Homo sapiens REV1 (DNA repair protein REV1) [Q9UBZ9]

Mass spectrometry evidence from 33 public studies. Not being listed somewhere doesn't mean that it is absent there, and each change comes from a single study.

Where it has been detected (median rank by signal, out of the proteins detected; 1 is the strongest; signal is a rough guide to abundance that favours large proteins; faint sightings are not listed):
  decidua; rank 400 of 1900 (1 study)
  chorionic villi; rank 670 of 1500 (1 study)
  293T cells; rank 2100 of 7600 (1 study)
  293T cells (Homo sapiens with Severe acute respiratory syndrome coronavirus 2); rank 2200 of 7600 (1 study)
  heart left ventricle; rank 1400 of 2500 (1 study)
  Mast97 cells; rank 2800 of 8700 (1 study)
  KCNR cells; rank 3000 of 8700 (1 study)
  Huh7 cells (Homo sapiens with Severe acute respiratory syndrome coronavirus 2); rank 3000 of 7600 (1 study)
  MAST109 cells; rank 3400 of 8700 (1 study)
  white matter; rank 3300 of 6900 (1 study)
  D283 Med cells; rank 4000 of 9600 (1 study)
  SH-SY5Y cells; rank 4400 of 9000 (2 studies, 2900 to 5900)
  mesenchymal stem cells; rank 4000 of 6800 (1 study)
  U2OS cells; rank 4800 of 7400 (1 study)
  giant cell tumor of bone cells; rank 4800 of 7000 (1 study)
  OCI-Ly1 cells; rank 5200 of 7900 (1 study)
  WM239A cells; rank 4900 of 7200 (1 study)
  HEK293T cells; rank 5100 of 7600 (3 studies, 4100 to 6600)
  1321N1 cells; rank 7200 of 11000 (1 study)

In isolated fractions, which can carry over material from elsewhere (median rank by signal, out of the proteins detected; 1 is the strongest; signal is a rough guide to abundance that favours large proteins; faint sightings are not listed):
  HEK293T cells, microsomes; rank 1500 of 5600 (1 study)

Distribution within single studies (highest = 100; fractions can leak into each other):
  autonomic ganglia cancer cell lines 100, biliary tract cancer cell lines 72, endometrium cancer cell lines 61, bone cancer cell lines 49, down to thyroid cancer cells 24
  fractions of HEK293T cells: microsomes 100, whole 47, SEC61b-positive ER membrane vesicles 46

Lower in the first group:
  serum starvation (0.01% FBS, 1 day) vs complete medium [proliferative early-passage human IMR90 lung fibroblasts]: quantified only in untreated (n=3)
  day 2 vs day 0 of neuronal differentiation [H9 human embryonic stem cells differentiating into induced neurons by NGN2 induction]: 1.4-fold (n=2)
  day 4 vs day 0 of neuronal differentiation [H9 human embryonic stem cells differentiating into induced neurons by NGN2 induction]: 1.5-fold (n=2)
  day 6 vs day 0 of neuronal differentiation [H9 human embryonic stem cells differentiating into induced neurons by NGN2 induction]: 1.5-fold (n=2)
  day 8 vs day 0 of neuronal differentiation [H9 human embryonic stem cells differentiating into induced neurons by NGN2 induction]: 1.9-fold (n=2); this study has 2 more such comparisons
  IFNγ (250 U/ml, 48 h) vs untreated [human MD55A3 melanoma cells]: quantified only in Untreated (n=2)
  hypoxia vs normoxia, both at pH 6.4 [human SW1222 colorectal cancer cells]: 2.5-fold (n=3)

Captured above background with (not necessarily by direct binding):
  3xFLAG-AMBRA1 pull-down vs 3xFLAG alone, both with pevonedistat [anti-FLAG pull-downs from human BT-12 atypical teratoid rhabdoid tumor cells]: 3.3-fold (n=5)
  TwinStrep-AMPK alpha1 pull-down vs vector control pull-down [Strep affinity pull-downs from human HEK293T cells]: quantified only in AMPK alpha1 bait (n=3)
  EZH2 ProtA-TurboID vs IgG control, after DMSO [human NCI-H69 small cell lung cancer cells]: 3.6-fold (n=3)
  TurboID-TRIM52 pull-down vs TurboID-EGFP pull-down, both with epoxomicin [streptavidin pull-downs of biotinylated proteins from human RKO cells expressing TurboID-TRIM52 vs streptavidin pull-downs of biotinylated proteins from human RKO cells expressing TurboID-EGFP]: 3.5-fold (n=3)

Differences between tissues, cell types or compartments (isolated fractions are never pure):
  microsomes vs cell lysate [human HEK293T cells expressing cleavable epitope-tagged SEC61b]: 2.1-fold higher (n=3)

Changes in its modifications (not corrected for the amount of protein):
  S1088 phosphorylation (Q9UBZ9): cisplatin for 24 h vs untreated, V5-CT45 cells [human OVCAR5 ovarian cancer cells]: quantified only in CT45 cisplatin 24h (n=4)
  S1088 phosphorylation (Q9UBZ9): kinase-dead DYRK1A(K188R)-SFB vs wild-type DYRK1A-SFB overexpression [human RPE-1 retinal pigment epithelial cells]: 1.3-fold lower (n=4)
  S1097 phosphorylation (Q9UBZ9): DYRK1A(WT)-SFB overexpression vs parental [human RPE-1 retinal pigment epithelial cells]: 3.6-fold lower (n=4)
  S1097 phosphorylation (Q9UBZ9): kinase-dead DYRK1A(K188R)-SFB vs wild-type DYRK1A-SFB overexpression [human RPE-1 retinal pigment epithelial cells]: 3.2-fold higher (n=4)
  S1108 phosphorylation (Q9UBZ9): 10% serum (10 min) vs untreated [human BT-474 cells]: 1.5-fold lower (n=4)
  S1108 phosphorylation (Q9UBZ9): 10% serum (10 min) vs untreated [human cardiac myocytes (HCM) in culture]: 15-fold lower (n=4)
  S1108 phosphorylation (Q9UBZ9): MRTX1257 (24 h) vs DMSO [human NCI-H358 lung cancer cells]: 2-fold lower (n=4)
  S1108 phosphorylation (Q9UBZ9): MRTX1257 (24 h) vs DMSO [human MIA PaCa-2 pancreatic cancer cells]: 1.4-fold lower (n=4)
  S297 phosphorylation (Q9UBZ9): 10% serum (10 min) vs untreated [human cardiac myocytes (HCM) in culture]: 6.3-fold higher (n=4)
  S301 phosphorylation (Q9UBZ9): 30 min anti-IgM stimulation vs unstimulated, both with DMSO solvent [human BL-2 Burkitt lymphoma cells]: 1.5-fold lower (n=2)
  S301 phosphorylation (Q9UBZ9): vvDD-IL2 vaccinia virus infection vs mock [human PANC-1 pancreatic carcinoma cells]: 1.7-fold lower (n=4)
  S301 phosphorylation (Q9UBZ9): copanlisib plus subasumstat (24 h) vs vehicle control (24 h) [human pancreatic ductal adenocarcinoma cells]: 1.6-fold lower (n=3)
  S901 phosphorylation (Q9UBZ9): 30 min anti-IgM stimulation vs unstimulated, both with DMSO solvent [human BL-2 Burkitt lymphoma cells]: 1.8-fold higher (n=2)